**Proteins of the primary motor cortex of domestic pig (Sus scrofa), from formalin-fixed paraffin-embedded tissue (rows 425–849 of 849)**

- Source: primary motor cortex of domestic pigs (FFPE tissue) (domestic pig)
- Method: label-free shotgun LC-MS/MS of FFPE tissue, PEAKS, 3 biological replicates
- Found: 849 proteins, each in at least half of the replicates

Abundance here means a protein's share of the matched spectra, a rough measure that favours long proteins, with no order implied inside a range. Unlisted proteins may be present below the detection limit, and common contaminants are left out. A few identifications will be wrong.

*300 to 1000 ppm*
- A0A287ARG2, UBC core domain-containing protein
- A0A8W4F8U6, Ig-like domain-containing protein
- ACY1, Aminoacylase-1 [P37111]
- ACYP1, Acylphosphatase-1 [P24540]
- ADD1, Adducin 1 [A0A286ZR45]
- ADD3, Adducin 3 [A0A4X1TEQ8]
- ADGRB1, Adhesion G protein-coupled receptor B1 [A0A287BET6]
- AKAP12, A-kinase anchoring protein 12 [A0A287A3A3]
- ALAD, Delta-aminolevulinic acid dehydratase [A0A287BGW4]
- ALDH5A1, Succinate-semialdehyde dehydrogenase [F1RUE3]
- ALDH7A1, aldehyde dehydrogenase (NAD(+)) [A0A287AWM0]
- AP2M1, AP-2 complex subunit mu [A0A286ZU22]
- AP2S1, AP complex subunit sigma [A0A4X1W204]
- ARRB1, Beta-arrestin-1 [A0A286ZND1]
- ASTN1, Astrotactin 1 [I3L6L8]
- ATP6V1E1, V-type proton ATPase subunit E 1 [K9J4U3]
- BAIAP2, BAR/IMD domain-containing adapter protein 2 [A0A287BRR9]
- BCL2L13, BCL2 like 13 [A0A5G2QQ79]
- CA4, carbonic anhydrase [F1S1C3]
- CAMK2B, calcium/calmodulin-dependent protein kinase [A0A287AGQ9]
- CAMK2G, calcium/calmodulin-dependent protein kinase [A0A287BCC5]
- CC2D1A, Coiled-coil and C2 domain containing 1A [A0A287AAX8]
- CCT5, T-complex protein 1 subunit epsilon [A0A8D1QR27]
- CDC42, Cell division control protein 42 homolog [Q007T2]
- CNDP2, Cytosolic non-specific dipeptidase [F1SNL7]
- COL18A1, Collagen type XVIII alpha 1 chain [A0A286ZIL9]
- COX6B, Cytochrome c oxidase subunit [A0A4X1TG97]
- CRTAC1, Cartilage acidic protein 1 [F1S8X2]
- CYB5R1, cytochrome-b5 reductase [A0A286ZXF1]
- CYCS, Cytochrome c [P62895]
- DDB1, DNA damage-binding protein 1 [F1RIE2]
- DLD, Dihydrolipoyl dehydrogenase, mitochondrial [P09623]
- DLG4, Discs large MAGUK scaffold protein 4 [A0A286ZUM2]
- DPP10, Dipeptidyl peptidase like 10 [A0A5G2QVG6]
- DPYSL3, Dihydropyrimidinase like 3 [F1RLZ7]
- DPYSL4, Dihydropyrimidinase like 4 [A0A480URP4]
- DTD1, D-aminoacyl-tRNA deacylase [F1SBH1]
- ECHDC1, Ethylmalonyl-CoA decarboxylase 1 [F1S2X3]
- EIF2S1, Eukaryotic translation initiation factor 2 subunit 1 [P20460]
- ENOPH1, Enolase-phosphatase E1 [A0A8D0NA54]
- EPHX2, Bifunctional epoxide hydrolase 2 [Q6Q2C2]
- FH, Fumarate hydratase, mitochondrial [P10173]
- GABBR1, Gamma-aminobutyric acid type B receptor subunit 1 [A0A5G2RH67]
- GAP43, Neuromodulin [A0A5G2R7G3]
- GET3, Guided entry of tail-anchored proteins factor 3, ATPase [A0A8D1SZ54]
- GGT7, Glutathione hydrolase [F1S4Y1]
- GLIPR2, GLI pathosis related 2 [A0A4X1VQR6]
- GNAI1, Guanine nucleotide-binding protein G(i) subunit alpha-1 [A0A480UI36]
- GNAI3, Guanine nucleotide-binding protein G(i) subunit alpha-3 [Q06AS8]
- GNAQ/GNA11, Guanine nucleotide-binding protein G(q) subunit alpha [Q2PKF4]
- GNB2, G protein subunit beta 2 [F2Z4Z8]
- GNB4, G protein subunit beta 4 [A0A4X1V414]
- GNG2, Guanine nucleotide-binding protein subunit gamma [A0A4X1WDD8]
- GRHPR, Glyoxylate and hydroxypyruvate reductase [F1ST73]
- GRM2, Glutamate metabotropic receptor 2 [F1SIZ5]
- GSTP1, Glutathione S-transferase P [P80031]
- H1-3, Histone H2B [A0A5G2QML3]
- HEXA, Beta-hexosaminidase [A0A287A7V3]
- HOMER1, Homer scaffold protein 1 [A0A8D1CEY2]
- HP1BP3, Heterochromatin protein 1 binding protein 3 [A0A4X1VZ89]
- HSPA4, Heat shock 70 kDa protein 4 [A0A4X1UWJ9]
- HSPA4L, Heat shock protein family A (Hsp70) member 4 like [F1RRA7]
- HSPB6, Heat shock protein family B (small) member 6 [A0A287AQR8]
- HSPG2, Heparan sulfate proteoglycan 2 [A0A286ZHV7]
- IDH3G, Isocitrate dehydrogenase [A0A480K0P7]
- ILF2, Interleukin enhancer-binding factor 2 [K7GS49]
- IST1, IST1 homolog [F1S3B4]
- K7GS22, ATP synthase F1 subunit epsilon
- KBTBD11, Kelch repeat and BTB domain containing 11 [I3LS86]
- KCTD16, BTB/POZ domain-containing protein KCTD16 isoform X1 [A0A287BF73]
- LGALS3BP, Galectin-3-binding protein [A0A5G2RLP2]
- LGI3, Leucine rich repeat LGI family member 3 [A0A287BHH5]
- LOC100155249, IF rod domain-containing protein [A0A287BQI8]
- LOC110258323, Protein S100 [A0A286ZP11]
- LOC396685, Serpin domain-containing protein [F1SCD0]
- MACF1, Microtubule actin crosslinking factor 1 [A0A287AEG1]
- MACROH2A1, Core histone macro-H2A [A0A287B3D7]
- MAP1S, Microtubule associated protein 1S [F1S939]
- MARCKSL1, MARCKS like 1 [A0A287B4N8]
- MBLAC2, Metallo-beta-lactamase domain containing 2 [A0A4X1TD59]
- MGLL, Monoglyceride lipase [A0A286ZUB0]
- MIF, Macrophage migration inhibitory factor [P80928]
- MT-CO2, Cytochrome c oxidase subunit 2 [P50667]
- MTCH2, Mitochondrial carrier 2 [A0A8D0RU74]
- NACA, NAC-A/B domain-containing protein [A0A5G2R5U8]
- NAPG, Gamma-soluble NSF attachment protein [A0A480V3Z2]
- NDUFA2, NADH dehydrogenase [ubiquinone] 1 alpha subcomplex subunit 2 [F1RGE3]
- NDUFA5, NADH dehydrogenase [ubiquinone] 1 alpha subcomplex subunit 5 [A0A287BAW0]
- NECAP1, Adaptin ear-binding coat-associated protein 1 [A0A5G2QG20]
- NQO2, N-ribosyldihydronicotinamide:quinone reductase 2 [I3LLY4]
- NRAS, GTPase NRas [Q2MJK3]
- NSFL1C, NSFL1 cofactor p47 [F1S880]
- NTM, Neurotrimin [A0A287AAC2]
- NUCB1, Nucleobindin-1 [A0A4X1W1D7]
- OTUB1, Ubiquitin thioesterase [C5H0C6]
- PAFAH1B2, Platelet activating factor acetylhydrolase 1b catalytic subunit 2 [A0A4X1SWN4]
- PCBP1, Poly(rC) binding protein 1 [A0A8W4FAT6]
- PCDH1, Protocadherin 1 [A0A287AU89]
- PCYOX1L, Prenylcysteine oxidase 1 like [A0A5G2RDM3]
- PDCD6, Programmed cell death 6 [A0A287AKU6]
- PDE1B, Phosphodiesterase [A0A5G2QV98]
- PDE2A, Phosphodiesterase [I3LNQ5]
- PDXK, Pyridoxal kinase [O46560]
- PHF24, PHD finger protein 24 [A0A4X1VZ15]
- PNP, Purine nucleoside phosphorylase [A0A8D1R1E7]
- PPID, Peptidylprolyl isomerase D [F1RTY6]
- PRKCSH, Glucosidase 2 subunit beta [F1S596]
- PRNP, Major prion protein [P49927]
- PRXL2A, Peroxiredoxin-like 2A [A0A4X1SI63]
- PSAT1, Phosphoserine aminotransferase [A0A5G2QUN4]
- PSMA3, Proteasome subunit alpha type [A0A8D0UCW9]
- PSMA5, Proteasome subunit alpha type [F2Z5K2]
- PSMA7, Proteasome subunit alpha type [A0A287AT18]
- PTGFRN, Prostaglandin F2 receptor inhibitor [F1SAY0]
- PTPRD, protein-tyrosine-phosphatase [A0A5G2R128]
- PTPRS, protein-tyrosine-phosphatase [A0A287BHV6]
- RAC1, Ras-related C3 botulinum toxin substrate 1 [A0A8W4FI56]
- RAC3, small monomeric GTPase [A0A287ATV4]
- RAN, GTP-binding nuclear protein Ran [F1RFQ7]
- RPL22, Large ribosomal subunit protein eL22 [P67985]
- RPLP0, Large ribosomal subunit protein uL10 [Q29214]
- RPS15A, Small ribosomal subunit protein uS8 [A0A287ADE6]
- RPS19, Small ribosomal subunit protein eS19 [F1RGG1]
- RPS28, Small ribosomal subunit protein eS28 [Q6QAT1]
- RTN4, Reticulon [A0A287B5Q4]
- RTN4RL2, Reticulon 4 receptor like 2 [A0A287BNE7]
- SEPTIN2, Septin [F1SIP0]
- SEPTIN3, Neuronal-specific septin-3 [F1SJQ3]
- SEPTIN8, Septin [A0A5G2RND3]
- SERPINB1, Leukocyte elastase inhibitor [P80229]
- SGTA, Small glutamine rich tetratricopeptide repeat co-chaperone alpha [A0A287A1V6]
- SHANK2, SH3 and multiple ankyrin repeat domains 2 [A0A287BBM7]
- SHISA4, Protein shisa-4 [A0A480WYQ6]
- SLC12A5, Solute carrier family 12 member 5 [A0A286ZZQ4]
- SLC1A4, Amino acid transporter [I3LAL2]
- SLC2A3, Solute carrier family 2, facilitated glucose transporter member 3 [O62787]
- SLC4A4, Electrogenic sodium bicarbonate cotransporter 1 [Q4U116]
- SLC8A1, Sodium/calcium exchanger 1 [A0A4X1ST15]
- SNCB, Beta-synuclein [A0A4X1SK19]
- SORT1, Sortilin 1 [A0A480IRZ7]
- SPARCL1, SPARC like 1 [A0A286ZRX5]
- SQOR, Sulfide quinone oxidoreductase [F1SN58]
- SRCIN1, SRC kinase signaling inhibitor 1 [A0A287ABA1]
- ST13, ST13 Hsp70 interacting protein [A0A8D1VQK7]
- SV2B, Synaptic vesicle glycoprotein 2B [A0A8W4F8I3]
- TIMM8A, Mitochondrial import inner membrane translocase subunit [F1S1L1]
- TMED10, Transmembrane emp24 domain-containing protein 10 [A0A286ZV95]
- TMEM30A, Cell cycle control protein [A0A287A5T0]
- TTYH1, Protein tweety homolog [A0A5K1UQJ5]
- UBE2V1, Ubiquitin conjugating enzyme E2 V1 [A0A4X1UIL1]
- UBE2V2, Ubiquitin conjugating enzyme E2 V2 [A0A5G2QHC8]
- UGP2, UTP--glucose-1-phosphate uridylyltransferase [P79303]
- UQCRC2, Cytochrome b-c1 complex subunit 2, mitochondrial [F1RPD2]
- VARS1, Valine--tRNA ligase [A0A287BPW4]
- VGF, VGF nerve growth factor inducible [A0A287B049]
- VPS35, Vacuolar protein sorting-associated protein 35 [A0A5G2R4Q7]
- YWHAB, Tyrosine 3-monooxygenase/tryptophan 5-monooxygenase activation protein beta [A0A8W4F8H5]

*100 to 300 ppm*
- A0A8D0STA6, EF-hand domain-containing protein
- A0A8W4F6P2, Ig-like domain-containing protein
- ACTR3, Actin-related protein 3 [A0A286ZIH7]
- ADAM23, ADAM metallopeptidase domain 23 [A0A5G2QEI4]
- ADSS1, Adenylosuccinate synthetase isozyme 1 [A4Z6H0]
- AFG3L2, AFG3 like matrix AAA peptidase subunit 2 [A0A8W4F7C8]
- AHSA1, Activator of HSP90 ATPase activity 1 [A0A4X1T4G7]
- AK1, Adenylate kinase isoenzyme 1 [P00571]
- AKR1B1, Aldo-keto reductase family 1 member B1 [P80276]
- ALDH3A2, Aldehyde dehydrogenase family 3 member A2 [A0A287BBJ7]
- ANXA4, Annexin A4 [P08132]
- ANXA7, Annexin [I3LEY2]
- APP, Amyloid-beta precursor protein [P79307]
- ARSB, Arylsulfatase B [A0A287A1K2]
- ASPA, Aspartoacylase [B1PK17]
- ATP2B3, Calcium-transporting ATPase [A0A5K1VCX5]
- AUH, AU RNA binding methylglutaconyl-CoA hydratase [F1RN10]
- BDH2, Dehydrogenase/reductase SDR family member 6 [I3LHC8]
- C2CD2L, C2CD2 like [F1SAH4]
- C2H11orf68, Chromosome 2 C11orf68 homolog [F1RU27]
- CACNA2D3, Calcium voltage-gated channel auxiliary subunit alpha2delta 3 [A0A287ACM6]
- CACYBP, Calcyclin-binding protein [F1S710]
- CADM3, Cell adhesion molecule 3 [A0A287AKF6]
- CADPS2, Calcium dependent secretion activator 2 [A0A287ASH8]
- CALB2, Calretinin [F1S3E7]
- CALR, Calreticulin [P28491]
- CAMK2D, Calcium/calmodulin-dependent protein kinase type II subunit delta [Q95266]
- CAP2, Adenylyl cyclase-associated protein [F1RUJ0]
- CAPN1, Calpain-1 catalytic subunit [P35750]
- CAPZB, F-actin-capping protein subunit beta [A0PFK7]
- CCDC136, Coiled-coil domain containing 136 [F1SMN4]
- CCDC22, Coiled-coil domain-containing protein 22 [A0A5G2RD19]
- CCT6B, Chaperonin containing TCP1 subunit 6B [F1RIU3]
- CDH13, Cadherin 13 [A0A8D0USM9]
- CEP170, Centrosomal protein 170 [A0A287AIA1]
- CFL2, Cofilin-2 [Q5G6V9]
- CLSTN1, Calsyntenin 1 [I3LIF2]
- CMPK1, UMP-CMP kinase [Q29561]
- COL1A1, Collagen alpha-1(I) chain preproprotein [A0A287A1S6]
- COMT, Catechol O-methyltransferase [Q99028]
- COPS4, COP9 signalosome complex subunit 4 [A7Y521]
- CORO1B, Coronin [F1RUX1]
- COX6C, Cytochrome c oxidase subunit 6C [A1XQT2]
- CPNE5, Copine-5 [A0A287A2T7]
- CRHBP, Corticotropin-releasing factor-binding protein [F1S2H2]
- CTBP1, C-terminal binding protein 1 [A0A287AM09]
- CUTA, CutA divalent cation tolerance homolog [A0A4X1TB30]
- CYB5R3, NADH-cytochrome b5 reductase 3 [P83686]
- CYC1, Cytochrome c1 [A0A287AZF9]
- CYFIP2, Cytoplasmic FMR1-interacting protein [A0A287AVV3]
- CYRIB, CYFIP related Rac1 interactor B [A0A8D0HXM4]
- DARS1, Aspartate--tRNA ligase, cytoplasmic [A0A8W4FEH7]
- DCTN2, Dynactin subunit 2 [A0A5G2QD80]
- DDAH1, Dimethylarginine dimethylaminohydrolase 1 [A0A287BBK0]
- DDAH2, Dimethylarginine dimethylaminohydrolase 2 [A0A287A5S7]
- DHRS7B, Dehydrogenase/reductase 7B [A0A287A1V9]
- DISC1, DISC1 scaffold protein [I3LF09]
- DPYSL5, Dihydropyrimidinase like 5 [F1SDQ2]
- DYNC1I1, Cytoplasmic dynein 1 intermediate chain 1 isoform X1 [A0A287AZJ1]
- DYNLRB1, Dynein light chain roadblock [A0A8D1MGX5]
- EHD3, EH domain containing 3 [A0A480REB3]
- EIF4G3, Eukaryotic translation initiation factor 4 gamma 3 [A0A287AF76]
- EIF5A, Translation initiation factor 5A C-terminal domain-containing protein [A0A287B356]
- ENPEP, Glutamyl aminopeptidase [Q95334]
- EPB41L1, Erythrocyte membrane protein band 4.1 like 1 [A0A287B4Z4]
- EPDR1, Mammalian ependymin-related protein 1 [A0A4X1UPP6]
- ERP29, Endoplasmic reticulum resident protein 29 [F1RJM2]
- ERP44, Endoplasmic reticulum protein 44 [A0A4X1VFJ3]
- F1RZ28, Small ribosomal subunit protein eS10
- FABP7, Fatty acid binding protein 7 [A0A8D1RJR5]
- FARSA, phenylalanine--tRNA ligase [F1SD97]
- FARSB, phenylalanine--tRNA ligase [I3LUM8]
- FGA, Fibrinogen alpha chain [F1RX36]
- FOLH1, Glutamate carboxypeptidase 2 [O77564]
- G6PD, Glucose-6-phosphate 1-dehydrogenase [A0A8W4FNL6]
- GABARAPL2, GABA type A receptor associated protein like 2 [A0A8W4FN23]
- GALK1, galactokinase [F1RVY7]
- GALM, Galactose mutarotase [Q9GKX6]
- GMDS, GDP-mannose 4,6-dehydratase [F1RX12]
- GMFB, Glia maturation factor [I3L5V7]
- GNB5, Guanine nucleotide-binding protein subunit beta-5 [A0A5G2RJA5]
- GPD1L, Glycerol-3-phosphate dehydrogenase [A0A8D0R9P0]
- GPHN, Gephyrin [A0A4X1UB99]
- GRIA3, Glutamate receptor [K7GKW9]
- H2AC25, Histone H2A [A0A287BFK0]
- H2BC4, Histone H2A/H2B/H3 domain-containing protein [F2Z581]
- HAPLN4, Hyaluronan and proteoglycan link protein 4 [A0A286ZL35]
- HIP1R, Huntingtin interacting protein 1 related [F1REX8]
- HNRNPA1, Heteroous nuclear ribonucleoprotein A1 [A0A4X1W4Q9]
- HSPA12A, Heat shock protein family A (Hsp70) member 12A [A0A287BNS1]
- HSPB1, Heat shock protein beta-1 [Q5S1U1]
- IDH3A, Isocitrate dehydrogenase [NAD] subunit alpha, mitochondrial [P56471]
- IGSF21, Immunoglobin superfamily member 21 [I3LJG0]
- IMPA1, Inositol monophosphatase 1 [O77591]
- IPO5, Importin 5 [A0A5G2RIC0]
- KCNA2, Potassium voltage-gated channel subfamily A member 2 [Q1AP78]
- KCNAB2, Voltage-gated potassium channel subunit beta-1 [A0A8D0QD71]
- KCTD12, Potassium channel tetramerization domain containing 12 [A0A8W4FMQ4]
- KIAA1549L, KIAA1549 like [A0A5G2QEX4]
- KIF1A, Kinesin family member 1A [A0A5G2QUB2]
- KPNA3, Importin subunit alpha [C6K7I1]
- KPNB1, Importin subunit beta-1 [F1RWJ5]
- LAMP1, Lysosomal associated membrane protein 1 [F1RN44]
- LANCL1, Glutathione S-transferase LANCL1 [A0A8D1RD34]
- LAP3, Cytosol aminopeptidase [P28839]
- LGALS1, Galectin-1 [Q49I35]
- LHPP, Phospholysine phosphohistidine inorganic pyrophosphate phosphatase [A0A480STU2]
- LMNB2, Lamin B2 [A0A287ADV8]
- LOC100516036, IF rod domain-containing protein [A0A5G2R7N4]
- LOC100523670, IF rod domain-containing protein [F1SGI4]
- LOC100621844, IF rod domain-containing protein [A0A287AC61]
- LOC100622246, Carbonyl reductase (NADPH) [A0A287BL83]
- LOC100736623, Ig-like domain-containing protein [K7GKB0]
- LOC106507363, NADH dehydrogenase [ubiquinone] 1 alpha subcomplex subunit 2 [A0A8W4FFM7]
- LOC110256054, Wiskott-Aldrich syndrome protein family member [A0A287AF20]
- LOC110261142, phenylalanine--tRNA ligase [A0A287ADY2]
- LTA4H, Leukotriene A(4) hydrolase [F1SQR8]
- LY6H, Lymphocyte antigen 6 family member H [A0A8D1UF78]
- MAP1LC3A, Microtubule-associated protein 1 light chain 3 alpha [D2KQR0]
- MAP1LC3B, Microtubule-associated protein 1 light chain 3 beta [D7RA29]
- MAPK3, Mitogen-activated protein kinase [A0A480NH74]
- MAPT, Microtubule-associated protein [A0A286ZJ75]
- MAT2B, Methionine adenosyltransferase 2 subunit beta [I3LU04]
- MIA3, MIA SH3 domain ER export factor 3 [A0A5G2QUR1]
- MPP2, MAGUK p55 scaffold protein 2 [A0A287AGU8]
- MTCL3, SOGA family member 3 [F1S2X4]
- NAXD, ATP-dependent (S)-NAD(P)H-hydrate dehydratase [A0A480VIL3]
- NDEL1, Nuclear distribution protein nudE-like 1 [A0A8D1JIE2]
- NDRG4, NDRG family member 4 [A0A287BRH1]
- NDUFA9, NADH dehydrogenase [ubiquinone] 1 alpha subcomplex subunit 9, mitochondrial [F1SL07]
- NECTIN1, Nectin-1 [Q9GL76]
- NEO1, Neogenin 1 [A0A286ZR55]
- NID1, Nidogen 1 [A0A287BMX9]
- NME2, Nucleoside diphosphate kinase B [Q2EN76]
- NOS1, Nitric oxide synthase [F1RKF2]
- NRGN, Neurogranin [A0A287A6U0]
- NTNG1, Netrin G1 [A0A287AGD8]
- NTNG2, Netrin G2 [A0A287AC36]
- NUDT3, diphosphoinositol-polyphosphate diphosphatase [A0A0E3KLW5]
- PABPC1, Polyadenylate-binding protein [F2Z557]
- PACS1, Phosphofurin acidic cluster sorting protein 1 [A0A287BMC4]
- PCDH7, Protocadherin 7 [A0A5G2QXC2]
- PCYOX1, Prenylcysteine oxidase 1 [I3L9F5]
- PGLS, 6-phosphogluconolactonase [A0A286ZS31]
- PGRMC1, Membrane-associated progesterone receptor component 1 [Q95250]
- PIGL, N-acetylglucosaminylphosphatidylinositol deacetylase [A0A5G2RER5]
- PLBD2, Phospholipase B-like [F1RKC7]
- PLS3, Plastin-3 [A0A5K1TXL1]
- PLXNA1, Plexin A1 [A0A287A6D8]
- PPA1, Inorganic pyrophosphatase [A0A5G2QKC9]
- PPP2R5E, Serine/threonine-protein phosphatase 2A 56 kDa regulatory subunit [A0A4X1WCE7]
- PSMD1, 26S proteasome non-ATPase regulatory subunit 1 [F1SMW9]
- PSMD6, 26S proteasome non-ATPase regulatory subunit 6 [F1SGF1]
- PVALB, Parvalbumin [A0A287ALJ2]
- RAB4A, Ras-related protein Rab-4 [A0A286ZXD1]
- RAB5B, RAB5B, member RAS oncogene family [A0A286ZS27]
- RAB5C, small monomeric GTPase [A0A4X1U6G7]
- RAB6A, RAB6A, member RAS onco family [A0A5G2QXM7]
- RACK1, Small ribosomal subunit protein RACK1 [P63246]
- RAD23B, UV excision repair protein RAD23 [F1SP32]
- RBMX, RNA binding motif protein X-linked [A0A8D0TY40]
- RGS6, Regulator of G protein signaling 6 [A0A5G2QJD5]
- RHOA, Transforming protein RhoA [I3LVS7]
- RHOC, Ras homolog family member C [A0A5G2QN15]
- ROBO2, Roundabout guidance receptor 2 [A0A481C5J5]
- RPL13A, Large ribosomal subunit protein uL13 [Q95307]
- RPL14, Large ribosomal subunit protein eL14 [A1XQU3]
- RPL23, Large ribosomal subunit protein uL14 [P62831]
- RPL27, Large ribosomal subunit protein eL27 [A1XQU5]
- RPL7, Large ribosomal subunit protein uL30 [A0A8W4FHN2]
- RPLP2, Large ribosomal subunit protein P2 [Q29315]
- RPN2, Dolichyl-diphosphooligosaccharide--protein glycosyltransferase subunit 2 [Q9GL01]
- RPS14, Small ribosomal subunit protein uS11 [A0A287BHE7]
- RPS17, Small ribosomal subunit protein eS17 [Q6QAP7]
- RPS2, Small ribosomal subunit protein uS5 [A0A287ASU4]
- RPS7, 40S ribosomal protein S7 [A0A287A9Y6]
- S100B, Protein S100-B [A0A8W4FCZ9]
- SCG2, Secretogranin-2 [Q5FZP5]
- SCN2B, Sodium voltage-gated channel beta subunit 2 [F1SAL2]
- SEPTIN9, Septin 9 [A0A5G2R9R9]
- SH3BGRL, SH3 domain-binding glutamic acid-rich-like protein [F1S1R4]
- SH3BGRL2, SH3 domain-binding glutamic acid-rich-like protein [A0A8W4FER1]
- SKP1, S-phase kinase-associated protein 1 [A0A287ARU4]
- SLC25A25, Solute carrier family 25 member 25 [A0A8W4FDB9]
- SLC39A10, Solute carrier family 39 member 10 [A0A287ARV1]
- SLC6A11, Transporter [A0A480E2J0]
- SNX12, Sorting nexin 12 [F2Z596]
- STX12, Syntaxin 12 [I3LHT9]
- SYNGR1, Synaptogyrin [I3LLM8]
- SYT3, Synaptotagmin 3 [F1RH13]
- SYT7, Synaptotagmin 7 [A0A287AWQ2]
- TALDO1, Transaldolase [Q29593]
- TIMM8B, Mitochondrial import inner membrane translocase subunit [F2Z5V7]
- TMEM65, Transmembrane protein 65 [A0A287A183]
- TMSB4, Thymosin beta-4 [Q95274]
- TOM1L2, TOM1-like protein 2 isoform 3 [A0A287BAN7]
- TPBG, Trophoblast glycoprotein [F1RQM0]
- TPM4, Tropomyosin alpha-4 chain [P67937]
- TRAP1, TNF receptor associated protein 1 [A0A286ZLB1]
- TRAPPC5, Trafficking protein particle complex subunit 5 [F1SCJ1]
- TTR, Transthyretin [P50390]
- UBAP2L, Ubiquitin associated protein 2 like [I3LQ83]
- UBE2O, Ubiquitin conjugating enzyme E2 O [A0A287B778]
- USP5, ubiquitinyl hydrolase 1 [A0A5G2QPU0]
- VAPB, Vesicle-associated membrane protein-associated protein B [A5GFS8]
- VPS26B, VPS26, retromer complex component B [A0A287B6Z8]
- VPS51, Vacuolar protein sorting-associated protein 51 homolog [F1RQT6]
- WDR7, WD repeat domain 7 [A0A287BCP8]
- YKT6, YKT6 v-SNARE homolog [A0A8W4FJM1]

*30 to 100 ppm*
- A0A287A4G3, Uncharacterized protein
- A0A8W4FJA1, Ig-like domain-containing protein
- ABR, Active breakpoint cluster region-related protein [A0A287A0G2]
- ACO1, Cytoplasmic aconitate hydratase [A0A287BQT2]
- ACOT9, Acyl-CoA thioesterase 9 [A0A8W4FG64]
- ADGRL1, Adhesion G protein-coupled receptor L1 [A0A286ZZF3]
- ASRGL1, Isoaspartyl peptidase/L-asparaginase [A0A287AUX9]
- CAP1, Adenylyl cyclase-associated protein [F1SMC0]
- CAPZA2, F-actin-capping protein subunit alpha-2 [Q29221]
- CASKIN1, CASK interacting protein 1 [I3LCF2]
- CCT7, T-complex protein 1 subunit eta [A0A4X1W928]
- CORO2B, Coronin [A0A286ZS32]
- CSNK2A1, Casein kinase II subunit alpha [A0A4X1SPI6]
- CYRIA, CYFIP-related Rac1 interactor A [F2Z5E7]
- DAG1, Dystroglycan 1 [Q29243]
- DMTN, Dematin actin binding protein [F1RMC1]
- ECHS1, Enoyl-CoA hydratase, mitochondrial [A0A287AA21]
- EPN1, Epsin 1 [A0A286ZY48]
- GRM5, Glutamate metabotropic receptor 5 [I3LUI7]
- HARS1, Histidine--tRNA ligase, cytoplasmic [A0A8D2AAA4]
- HSPA12B, Heat shock protein family A (Hsp70) member 12B [A0A287A935]
- HSPA6, Heat shock protein family A (Hsp70) member 6 [A0A5G2R717]
- IDH1, Isocitrate dehydrogenase [A0A287B465]
- IMMT, MICOS complex subunit MIC60 [A0A8D1YN45]
- KCNA3, Potassium voltage-gated channel subfamily A member 3 [A0A5G2QN06]
- LANCL2, LanC like 2 [A0A287AQ33]
- LOC100125542, Ig-like domain-containing protein [A0A8W4FC14]
- LOC100519675, Large ribosomal subunit protein eL33 [A0A4X1TPT1]
- LRPAP1, Alpha-2-macroglobulin receptor-associated protein [F1S8M9]
- MAP4, Microtubule-associated protein [A0A286ZXD9]
- MAT2A, S-adenosylmethionine synthase [D0G777]
- ME1, NADP-dependent malic enzyme [Q29558]
- MYADM, Myeloid associated differentiation marker [F1RNK3]
- NCKIPSD, NCK interacting protein with SH3 domain [A0A480QVB2]
- NDUFB6, NADH dehydrogenase [ubiquinone] 1 beta subcomplex subunit 6 [A0A480KM09]
- OXSR1, Serine/threonine-protein kinase OSR1 [Q863I2]
- PDE1A, Phosphodiesterase [A0A5G2QEZ9]
- PGM2L1, Phosphoglucomutase 2 like 1 [A0A4X1URL4]
- PGM3, Phosphoacetylglucosamine mutase [F1RQM2]
- PHYHIPL, Phytanoyl-CoA 2-hydroxylase interacting protein like [A0A287AA99]
- PREP, Prolyl endopeptidase [P23687]
- PRPS1, Ribose-phosphate pyrophosphokinase 1 [F2Z572]
- PYCR3, Pyrroline-5-carboxylate reductase [A0A287A3W3]
- RDX, Radixin [P26044]
- RGS7, Regulator of G protein signaling 7 [A0A287AM63]
- RPL10A, Large ribosomal subunit protein uL1 [P53027]
- RRAS2, RAS related 2 [A0A287A328]
- SEPTIN4, Septin-4 [F1RRN6]
- SEZ6L2, Seizure related 6 homolog like 2 [A0A5G2Q9E6]
- SRI, Sorcin [F1S340]
- SYT12, Synaptotagmin 12 [I3LK76]
- SYT2, Synaptotagmin [F1S5A0]
- TPRG1L, Tumor protein p63 regulated 1 like [A0A5G2QRM0]
- TRIM2, Tripartite motif-containing protein 2 [A0A8W4F9B9]
- TXN, Thioredoxin [A0A5G2Q9S8]
- UQCRQ, Cytochrome b-c1 complex subunit 8 [A0A4X1UYT9]
- VAPA, Vesicle-associated membrane protein-associated protein A [A0A287AC42]
- VCAM1, Vascular cell adhesion molecule 1 [F1S567]
- WARS1, Tryptophan--tRNA ligase, cytoplasmic [K9IVV5]